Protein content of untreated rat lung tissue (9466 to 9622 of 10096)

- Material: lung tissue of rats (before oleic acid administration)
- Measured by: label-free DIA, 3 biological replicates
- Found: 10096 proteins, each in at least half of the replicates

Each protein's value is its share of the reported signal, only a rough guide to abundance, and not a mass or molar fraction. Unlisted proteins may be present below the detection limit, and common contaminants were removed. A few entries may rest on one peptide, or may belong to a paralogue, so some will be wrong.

{"rank": 9466, "gene_name": "Cgref1", "protein": "Cell growth regulator with EF hand domain protein 1", "abundance (ppm)": 1.1, "seen_in": "3/3"}
{"rank": 9467, "gene_name": "P2ry10", "protein": "P2Y receptor family member 10", "abundance (ppm)": 1.1, "seen_in": "3/3"}
{"rank": 9468, "gene_name": "Q5M888", "protein": "UPF0415 protein C7orf25 homolog", "abundance (ppm)": 1.1, "seen_in": "3/3"}
{"rank": 9469, "gene_name": "Gtf2ird1", "protein": "GTF2I repeat domain containing 1", "abundance (ppm)": 1.1, "seen_in": "3/3"}
{"rank": 9470, "gene_name": "Wnt2", "protein": "Protein Wnt", "abundance (ppm)": 1.1, "seen_in": "2/3"}
{"rank": 9471, "gene_name": "Map3k1", "protein": "Mitogen-activated protein kinase kinase kinase 1", "abundance (ppm)": 1.1, "seen_in": "3/3"}
{"rank": 9472, "gene_name": "Dnajc14", "protein": "DnaJ homolog subfamily C member 14", "abundance (ppm)": 1.1, "seen_in": "3/3"}
{"rank": 9473, "gene_name": "Adamts12", "protein": "ADAM metallopeptidase with thrombospondin type 1 motif, 12", "abundance (ppm)": 1.1, "seen_in": "3/3"}
{"rank": 9474, "gene_name": "Adamtsl2", "protein": "ADAMTS-like 2", "abundance (ppm)": 1.1, "seen_in": "3/3"}
{"rank": 9475, "gene_name": "Pibf1", "protein": "Progesterone immunomodulatory binding factor 1", "abundance (ppm)": 1.1, "seen_in": "3/3"}
{"rank": 9476, "gene_name": "Fosl2", "protein": "Fos-related antigen 2", "abundance (ppm)": 1.1, "seen_in": "3/3"}
{"rank": 9477, "gene_name": "Slc18a2", "protein": "Synaptic vesicular amine transporter", "abundance (ppm)": 1.1, "seen_in": "3/3"}
{"rank": 9478, "gene_name": "Dnah2", "protein": "Dynein, axonemal, heavy chain 2", "abundance (ppm)": 1.1, "seen_in": "3/3"}
{"rank": 9479, "gene_name": "Nudt6", "protein": "Nucleoside diphosphate-linked moiety X motif 6", "abundance (ppm)": 1.1, "seen_in": "2/3"}
{"rank": 9480, "gene_name": "Mrpl35", "protein": "Large ribosomal subunit protein bL35m", "abundance (ppm)": 1.1, "seen_in": "3/3"}
{"rank": 9481, "gene_name": "Rc3h2", "protein": "RING-type E3 ubiquitin transferase", "abundance (ppm)": 1.1, "seen_in": "3/3"}
{"rank": 9482, "gene_name": "Hyal1", "protein": "Hyaluronidase-1", "abundance (ppm)": 1.1, "seen_in": "2/3"}
{"rank": 9483, "gene_name": "Tmem161a", "protein": "Transmembrane protein 161A", "abundance (ppm)": 1.1, "seen_in": "3/3"}
{"rank": 9484, "gene_name": "Slc18a3", "protein": "Vesicular acetylcholine transporter", "abundance (ppm)": 1.1, "seen_in": "3/3"}
{"rank": 9485, "gene_name": "Gprasp2", "protein": "G protein-coupled receptor associated sorting protein 2", "abundance (ppm)": 1.1, "seen_in": "3/3"}
{"rank": 9486, "gene_name": "Epha3", "protein": "Ephrin type-A receptor 3", "abundance (ppm)": 1.1, "seen_in": "3/3"}
{"rank": 9487, "gene_name": "Kiaa1614", "protein": "Similar to 6820428L09 protein", "abundance (ppm)": 1.1, "seen_in": "3/3"}
{"rank": 9488, "gene_name": "C20h21orf58", "protein": "Similar to Protein C21orf58", "abundance (ppm)": 1.1, "seen_in": "2/3"}
{"rank": 9489, "gene_name": "Itih5", "protein": "Inter-alpha-trypsin inhibitor heavy chain 5", "abundance (ppm)": 1.1, "seen_in": "3/3"}
{"rank": 9490, "gene_name": "C1qtnf5", "protein": "Complement C1q tumor necrosis factor-related protein 5", "abundance (ppm)": 1.1, "seen_in": "3/3"}
{"rank": 9491, "gene_name": "Ranbp6", "protein": "RAN binding protein 6", "abundance (ppm)": 1.1, "seen_in": "3/3"}
{"rank": 9492, "gene_name": "Rxylt1", "protein": "Ribitol xylosyltransferase 1", "abundance (ppm)": 1.1, "seen_in": "3/3"}
{"rank": 9493, "gene_name": "ENSRNOG00000064101", "protein": "Aspartate aminotransferase, mitochondrial", "abundance (ppm)": 1.1, "seen_in": "3/3"}
{"rank": 9494, "gene_name": "Wdr86", "protein": "WD repeat domain 86", "abundance (ppm)": 1.1, "seen_in": "3/3"}
{"rank": 9495, "gene_name": "Tiam1", "protein": "TIAM Rac1 associated GEF 1", "abundance (ppm)": 1.1, "seen_in": "3/3"}
{"rank": 9496, "gene_name": "Pde4c", "protein": "3',5'-cyclic-AMP phosphodiesterase 4C", "abundance (ppm)": 1.1, "seen_in": "3/3"}
{"rank": 9497, "gene_name": "Atg4c", "protein": "Cysteine protease", "abundance (ppm)": 1.1, "seen_in": "3/3"}
{"rank": 9498, "gene_name": "ENSRNOG00000064132", "protein": "Uncharacterized protein", "abundance (ppm)": 1.1, "seen_in": "3/3"}
{"rank": 9499, "gene_name": "Col7a1", "protein": "Collagen type VII alpha 1 chain", "abundance (ppm)": 1.1, "seen_in": "3/3"}
{"rank": 9500, "gene_name": "Zmat3", "protein": "Zinc finger matrin-type protein 3", "abundance (ppm)": 1.1, "seen_in": "3/3"}
{"rank": 9501, "gene_name": "Atg4d", "protein": "Cysteine protease", "abundance (ppm)": 1.1, "seen_in": "3/3"}
{"rank": 9502, "gene_name": "Ccnl2", "protein": "Cyclin-L2", "abundance (ppm)": 1.1, "seen_in": "3/3"}
{"rank": 9503, "gene_name": "Elapor2", "protein": "Endosome-lysosome associated apoptosis and autophagy regulator family member 2", "abundance (ppm)": 1.1, "seen_in": "3/3"}
{"rank": 9504, "gene_name": "Tnfsf13", "protein": "TNF superfamily member 13", "abundance (ppm)": 1.1, "seen_in": "3/3"}
{"rank": 9505, "gene_name": "Trpm7", "protein": "Transient receptor potential cation channel subfamily M member 7", "abundance (ppm)": 1.1, "seen_in": "3/3"}
{"rank": 9506, "gene_name": "Fam43a", "protein": "Family with sequence similarity 43, member A", "abundance (ppm)": 1.1, "seen_in": "3/3"}
{"rank": 9507, "gene_name": "Pik3r3", "protein": "Phosphatidylinositol 3-kinase regulatory subunit gamma", "abundance (ppm)": 1.1, "seen_in": "2/3"}
{"rank": 9508, "gene_name": "Primpol", "protein": "DNA-directed primase/polymerase protein", "abundance (ppm)": 1.1, "seen_in": "3/3"}
{"rank": 9509, "gene_name": "Vcpkmt", "protein": "Valosin containing protein lysine methyltransferase", "abundance (ppm)": 1.1, "seen_in": "2/3"}
{"rank": 9510, "gene_name": "Cep135", "protein": "Centrosomal protein 135", "abundance (ppm)": 1.1, "seen_in": "3/3"}
{"rank": 9511, "gene_name": "Ccser1", "protein": "Coiled-coil serine-rich protein 1", "abundance (ppm)": 1.1, "seen_in": "3/3"}
{"rank": 9512, "gene_name": "Tsku", "protein": "Tsukushi", "abundance (ppm)": 1.1, "seen_in": "3/3"}
{"rank": 9513, "gene_name": "Caps2", "protein": "Calcyphosine 2", "abundance (ppm)": 1.1, "seen_in": "2/3"}
{"rank": 9514, "gene_name": "Csf3r", "protein": "Colony stimulating factor 3 receptor", "abundance (ppm)": 1, "seen_in": "2/3"}
{"rank": 9515, "gene_name": "Cdkn2d", "protein": "Cyclin dependent kinase inhibitor 2D", "abundance (ppm)": 1, "seen_in": "2/3"}
{"rank": 9516, "gene_name": "Trerf1", "protein": "Transcriptional regulating factor 1", "abundance (ppm)": 1, "seen_in": "3/3"}
{"rank": 9517, "gene_name": "Rnft1", "protein": "E3 ubiquitin-protein ligase RNFT1", "abundance (ppm)": 1, "seen_in": "3/3"}
{"rank": 9518, "gene_name": "Uhrf1", "protein": "E3 ubiquitin-protein ligase UHRF1", "abundance (ppm)": 1, "seen_in": "3/3"}
{"rank": 9519, "gene_name": "Alms1", "protein": "ALMS1, centrosome and basal body associated protein", "abundance (ppm)": 1, "seen_in": "3/3"}
{"rank": 9520, "gene_name": "Rasgef1a", "protein": "RasGEF domain family, member 1A", "abundance (ppm)": 1, "seen_in": "3/3"}
{"rank": 9521, "gene_name": "Ipp", "protein": "Intracisternal A particle-promoted polypeptide", "abundance (ppm)": 1, "seen_in": "3/3"}
{"rank": 9522, "gene_name": "Nrg1", "protein": "Pro-neuregulin-1, membrane-bound isoform", "abundance (ppm)": 1, "seen_in": "3/3"}
{"rank": 9523, "gene_name": "Tox2", "protein": "TOX high mobility group box family member 2", "abundance (ppm)": 1, "seen_in": "3/3"}
{"rank": 9524, "gene_name": "Cldn3", "protein": "Claudin-3", "abundance (ppm)": 1, "seen_in": "3/3"}
{"rank": 9525, "gene_name": "Zbtb43", "protein": "Zinc finger and BTB domain containing 43", "abundance (ppm)": 1, "seen_in": "3/3"}
{"rank": 9526, "gene_name": "Plk1", "protein": "Serine/threonine-protein kinase PLK1", "abundance (ppm)": 1, "seen_in": "2/3"}
{"rank": 9527, "gene_name": "Frmpd2", "protein": "FERM and PDZ domain containing 2", "abundance (ppm)": 1, "seen_in": "3/3"}
{"rank": 9528, "gene_name": "Slc35a2", "protein": "Solute carrier family 35 member A2", "abundance (ppm)": 1, "seen_in": "3/3"}
{"rank": 9529, "gene_name": "Znf513", "protein": "Zinc finger protein 513", "abundance (ppm)": 1, "seen_in": "3/3"}
{"rank": 9530, "gene_name": "Topors", "protein": "RING-type E3 ubiquitin transferase", "abundance (ppm)": 1, "seen_in": "3/3"}
{"rank": 9531, "gene_name": "Tbc1d32", "protein": "TBC1 domain family, member 32", "abundance (ppm)": 1, "seen_in": "3/3"}
{"rank": 9532, "gene_name": "Rph3al", "protein": "Rab effector Noc2", "abundance (ppm)": 1, "seen_in": "3/3"}
{"rank": 9533, "gene_name": "PCOLCE2", "protein": "Procollagen C-endopeptidase enhancer 2", "abundance (ppm)": 1, "seen_in": "3/3"}
{"rank": 9534, "gene_name": "Jak3", "protein": "Tyrosine-protein kinase JAK3", "abundance (ppm)": 1, "seen_in": "3/3"}
{"rank": 9535, "gene_name": "Pdgfrl", "protein": "Platelet-derived growth factor receptor-like protein", "abundance (ppm)": 1, "seen_in": "2/3"}
{"rank": 9536, "gene_name": "Retreg1", "protein": "Reticulophagy regulator 1", "abundance (ppm)": 1, "seen_in": "3/3"}
{"rank": 9537, "gene_name": "Zfp931", "protein": "Zinc finger protein 844-like", "abundance (ppm)": 1, "seen_in": "3/3"}
{"rank": 9538, "gene_name": "Dusp19", "protein": "Dual specificity phosphatase 19", "abundance (ppm)": 1, "seen_in": "3/3"}
{"rank": 9539, "gene_name": "Riok2", "protein": "non-specific serine/threonine protein kinase", "abundance (ppm)": 1, "seen_in": "2/3"}
{"rank": 9540, "gene_name": "Kifc3", "protein": "Kinesin-like protein", "abundance (ppm)": 1, "seen_in": "3/3"}
{"rank": 9541, "gene_name": "Marf1-ps1", "protein": "Meiosis regulator and mRNA stability factor 1", "abundance (ppm)": 1, "seen_in": "3/3"}
{"rank": 9542, "gene_name": "Gpr137b", "protein": "G protein-coupled receptor 137B", "abundance (ppm)": 1, "seen_in": "3/3"}
{"rank": 9543, "gene_name": "Galnt5", "protein": "Polypeptide N-acetylgalactosaminyltransferase 5", "abundance (ppm)": 1, "seen_in": "3/3"}
{"rank": 9544, "gene_name": "Chpf", "protein": "Hexosyltransferase", "abundance (ppm)": 1, "seen_in": "2/3"}
{"rank": 9545, "gene_name": "Gatad1", "protein": "GATA zinc finger domain-containing protein 1", "abundance (ppm)": 1, "seen_in": "3/3"}
{"rank": 9546, "gene_name": "Rapgef5", "protein": "Rap guanine nucleotide exchange factor 5", "abundance (ppm)": 1, "seen_in": "3/3"}
{"rank": 9547, "gene_name": "Pde4b", "protein": "3',5'-cyclic-AMP phosphodiesterase 4B", "abundance (ppm)": 1, "seen_in": "3/3"}
{"rank": 9548, "gene_name": "Scel", "protein": "Sciellin", "abundance (ppm)": 1, "seen_in": "3/3"}
{"rank": 9549, "gene_name": "Arhgef38", "protein": "Rho guanine nucleotide exchange factor 38", "abundance (ppm)": 1, "seen_in": "3/3"}
{"rank": 9550, "gene_name": "Trim44", "protein": "Tripartite motif-containing protein 44", "abundance (ppm)": 1, "seen_in": "3/3"}
{"rank": 9551, "gene_name": "Col8a1", "protein": "Collagen type VIII alpha 1 chain", "abundance (ppm)": 1, "seen_in": "3/3"}
{"rank": 9552, "gene_name": "Cuedc2", "protein": "CUE domain-containing protein 2", "abundance (ppm)": 1, "seen_in": "3/3"}
{"rank": 9553, "gene_name": "Cdc14a", "protein": "Cell division cycle 14A", "abundance (ppm)": 1, "seen_in": "3/3"}
{"rank": 9554, "gene_name": "Col6a4", "protein": "Collagen, type VI, alpha 4", "abundance (ppm)": 1, "seen_in": "3/3"}
{"rank": 9555, "gene_name": "Pla2r1", "protein": "Secretory phospholipase A2 receptor", "abundance (ppm)": 1, "seen_in": "3/3"}
{"rank": 9556, "gene_name": "Nynrin", "protein": "NYN domain and retroviral integrase containing", "abundance (ppm)": 1, "seen_in": "3/3"}
{"rank": 9557, "gene_name": "Pop5", "protein": "Ribonuclease P/MRP protein subunit POP5", "abundance (ppm)": 1, "seen_in": "3/3"}
{"rank": 9558, "gene_name": "Suco", "protein": "SUN domain-containing ossification factor", "abundance (ppm)": 1, "seen_in": "3/3"}
{"rank": 9559, "gene_name": "Slc50a1", "protein": "Sugar transporter SWEET1", "abundance (ppm)": 0.99, "seen_in": "3/3"}
{"rank": 9560, "gene_name": "Moxd1", "protein": "Monooxygenase, DBH-like 1", "abundance (ppm)": 0.99, "seen_in": "3/3"}
{"rank": 9561, "gene_name": "Mrpl33", "protein": "Large ribosomal subunit protein bL33m", "abundance (ppm)": 0.99, "seen_in": "3/3"}
{"rank": 9562, "gene_name": "Rbm15b", "protein": "RNA binding motif protein 15B", "abundance (ppm)": 0.99, "seen_in": "3/3"}
{"rank": 9563, "gene_name": "Tmem234", "protein": "Transmembrane protein 234", "abundance (ppm)": 0.99, "seen_in": "3/3"}
{"rank": 9564, "gene_name": "Srrd", "protein": "SRR1 domain containing", "abundance (ppm)": 0.99, "seen_in": "3/3"}
{"rank": 9565, "gene_name": "Prim2", "protein": "DNA primase large subunit", "abundance (ppm)": 0.99, "seen_in": "3/3"}
{"rank": 9566, "gene_name": "Odad3", "protein": "Outer dynein arm docking complex subunit 3", "abundance (ppm)": 0.99, "seen_in": "3/3"}
{"rank": 9567, "gene_name": "Srgap3", "protein": "SLIT-ROBO Rho GTPase activating protein 3", "abundance (ppm)": 0.98, "seen_in": "3/3"}
{"rank": 9568, "gene_name": "Mrpl57", "protein": "Mitochondrial ribosomal protein L57", "abundance (ppm)": 0.98, "seen_in": "3/3"}
{"rank": 9569, "gene_name": "Dlgap5", "protein": "DLG associated protein 5", "abundance (ppm)": 0.98, "seen_in": "3/3"}
{"rank": 9570, "gene_name": "Dnah12", "protein": "Dynein axonemal heavy chain 12", "abundance (ppm)": 0.98, "seen_in": "3/3"}
{"rank": 9571, "gene_name": "Tram2", "protein": "Translocating chain-associated membrane protein", "abundance (ppm)": 0.98, "seen_in": "3/3"}
{"rank": 9572, "gene_name": "Fastk", "protein": "Fas-activated serine/threonine kinase", "abundance (ppm)": 0.98, "seen_in": "3/3"}
{"rank": 9573, "gene_name": "Ccndbp1", "protein": "Cyclin-D1-binding protein 1", "abundance (ppm)": 0.98, "seen_in": "3/3"}
{"rank": 9574, "gene_name": "Msantd4", "protein": "Myb/SANT-like DNA-binding domain-containing protein 4", "abundance (ppm)": 0.98, "seen_in": "3/3"}
{"rank": 9575, "gene_name": "Tbx5", "protein": "T-box transcription factor TBX5", "abundance (ppm)": 0.97, "seen_in": "3/3"}
{"rank": 9576, "gene_name": "Bok", "protein": "Bcl-2-related ovarian killer protein", "abundance (ppm)": 0.97, "seen_in": "3/3"}
{"rank": 9577, "gene_name": "Prkn", "protein": "E3 ubiquitin-protein ligase parkin", "abundance (ppm)": 0.97, "seen_in": "3/3"}
{"rank": 9578, "gene_name": "Cldn12", "protein": "Claudin 12", "abundance (ppm)": 0.97, "seen_in": "3/3"}
{"rank": 9579, "gene_name": "Dixdc1", "protein": "Dixin", "abundance (ppm)": 0.97, "seen_in": "3/3"}
{"rank": 9580, "gene_name": "Alkbh4", "protein": "AlkB homolog 4, lysine demethylase", "abundance (ppm)": 0.97, "seen_in": "3/3"}
{"rank": 9581, "gene_name": "Klhdc9", "protein": "Kelch domain containing 9", "abundance (ppm)": 0.97, "seen_in": "3/3"}
{"rank": 9582, "gene_name": "Slc49a3", "protein": "Solute carrier family 49 member 3", "abundance (ppm)": 0.97, "seen_in": "3/3"}
{"rank": 9583, "gene_name": "Exph5", "protein": "Exophilin 5", "abundance (ppm)": 0.96, "seen_in": "3/3"}
{"rank": 9584, "gene_name": "Tmem82", "protein": "Transmembrane protein 82", "abundance (ppm)": 0.96, "seen_in": "3/3"}
{"rank": 9585, "gene_name": "Stoml1", "protein": "Stomatin like 1", "abundance (ppm)": 0.96, "seen_in": "3/3"}
{"rank": 9586, "gene_name": "Fhad1", "protein": "Forkhead associated phosphopeptide binding domain 1", "abundance (ppm)": 0.96, "seen_in": "3/3"}
{"rank": 9587, "gene_name": "Chrac1", "protein": "Chromatin accessibility complex subunit 1", "abundance (ppm)": 0.96, "seen_in": "3/3"}
{"rank": 9588, "gene_name": "Rlf", "protein": "RLF zinc finger", "abundance (ppm)": 0.96, "seen_in": "3/3"}
{"rank": 9589, "gene_name": "Adgre4", "protein": "Adhesion G protein-coupled receptor E4", "abundance (ppm)": 0.96, "seen_in": "3/3"}
{"rank": 9590, "gene_name": "Fcgbp", "protein": "Fc gamma binding protein", "abundance (ppm)": 0.96, "seen_in": "3/3"}
{"rank": 9591, "gene_name": "C9h2orf69", "protein": "Similar to CG31122-PA", "abundance (ppm)": 0.96, "seen_in": "3/3"}
{"rank": 9592, "gene_name": "Hpdl", "protein": "4-hydroxyphenylpyruvate dioxygenase-like protein", "abundance (ppm)": 0.96, "seen_in": "2/3"}
{"rank": 9593, "gene_name": "Snrnp48", "protein": "Small nuclear ribonucleoprotein U11/U12 subunit 48", "abundance (ppm)": 0.96, "seen_in": "3/3"}
{"rank": 9594, "gene_name": "Pcsk4", "protein": "Proprotein convertase subtilisin/kexin type 4", "abundance (ppm)": 0.95, "seen_in": "3/3"}
{"rank": 9595, "gene_name": "Ppp1r1c", "protein": "Protein phosphatase 1, regulatory (inhibitor) subunit 1C", "abundance (ppm)": 0.95, "seen_in": "2/3"}
{"rank": 9596, "gene_name": "Top1mt", "protein": "DNA topoisomerase I, mitochondrial", "abundance (ppm)": 0.95, "seen_in": "3/3"}
{"rank": 9597, "gene_name": "Usp22", "protein": "Ubiquitin carboxyl-terminal hydrolase", "abundance (ppm)": 0.95, "seen_in": "3/3"}
{"rank": 9598, "gene_name": "Ucp2", "protein": "Dicarboxylate carrier UCP2", "abundance (ppm)": 0.95, "seen_in": "2/3"}
{"rank": 9599, "gene_name": "Cks1b", "protein": "Cyclin-dependent kinases regulatory subunit", "abundance (ppm)": 0.95, "seen_in": "2/3"}
{"rank": 9600, "gene_name": "Rtel1", "protein": "Regulator of telomere elongation helicase 1", "abundance (ppm)": 0.95, "seen_in": "3/3"}
{"rank": 9601, "gene_name": "Stradb", "protein": "STE20 related adaptor beta", "abundance (ppm)": 0.95, "seen_in": "3/3"}
{"rank": 9602, "gene_name": "Robo4", "protein": "Roundabout homolog 4", "abundance (ppm)": 0.95, "seen_in": "3/3"}
{"rank": 9603, "gene_name": "Dipk1a", "protein": "Divergent protein kinase domain 1A", "abundance (ppm)": 0.95, "seen_in": "3/3"}
{"rank": 9604, "gene_name": "Nova1", "protein": "RNA-binding protein Nova-1", "abundance (ppm)": 0.95, "seen_in": "3/3"}
{"rank": 9605, "gene_name": "B4galnt1", "protein": "Beta-1,4 N-acetylgalactosaminyltransferase 1", "abundance (ppm)": 0.95, "seen_in": "3/3"}
{"rank": 9606, "gene_name": "Cspp1", "protein": "Centrosome and spindle pole associated protein 1", "abundance (ppm)": 0.94, "seen_in": "2/3"}
{"rank": 9607, "gene_name": "A3galt2", "protein": "Alpha-1,3-galactosyltransferase 2", "abundance (ppm)": 0.94, "seen_in": "3/3"}
{"rank": 9608, "gene_name": "Slc2a12", "protein": "Solute carrier family 2, facilitated glucose transporter member 12", "abundance (ppm)": 0.94, "seen_in": "3/3"}
{"rank": 9609, "gene_name": "Zfp292", "protein": "Zinc finger protein 292", "abundance (ppm)": 0.94, "seen_in": "3/3"}
{"rank": 9610, "gene_name": "Max", "protein": "Protein max", "abundance (ppm)": 0.94, "seen_in": "3/3"}
{"rank": 9611, "gene_name": "Aatk", "protein": "Apoptosis-associated tyrosine kinase", "abundance (ppm)": 0.94, "seen_in": "2/3"}
{"rank": 9612, "gene_name": "Slc22a15", "protein": "Solute carrier family 22, member 15", "abundance (ppm)": 0.94, "seen_in": "3/3"}
{"rank": 9613, "gene_name": "Atp1a3", "protein": "Sodium/potassium-transporting ATPase subunit alpha-3", "abundance (ppm)": 0.94, "seen_in": "3/3"}
{"rank": 9614, "gene_name": "Fgf12", "protein": "Fibroblast growth factor 12", "abundance (ppm)": 0.94, "seen_in": "2/3"}
{"rank": 9615, "gene_name": "Rbms2", "protein": "RNA binding motif, single stranded interacting protein 2", "abundance (ppm)": 0.94, "seen_in": "3/3"}
{"rank": 9616, "gene_name": "Ydjc", "protein": "Carbohydrate deacetylase", "abundance (ppm)": 0.94, "seen_in": "3/3"}
{"rank": 9617, "gene_name": "Tmub2", "protein": "Transmembrane and ubiquitin-like domain-containing protein 2", "abundance (ppm)": 0.94, "seen_in": "3/3"}
{"rank": 9618, "gene_name": "Ybx2", "protein": "Y box binding protein 2", "abundance (ppm)": 0.94, "seen_in": "3/3"}
{"rank": 9619, "gene_name": "Gsta2", "protein": "Glutathione S-transferase alpha-2", "abundance (ppm)": 0.94, "seen_in": "2/3"}
{"rank": 9620, "gene_name": "Ephb2", "protein": "receptor protein-tyrosine kinase", "abundance (ppm)": 0.93, "seen_in": "3/3"}
{"rank": 9621, "gene_name": "Plxna4", "protein": "Plexin A4", "abundance (ppm)": 0.93, "seen_in": "3/3"}
{"rank": 9622, "gene_name": "Kctd13", "protein": "PDIP1", "abundance (ppm)": 0.93, "seen_in": "3/3"}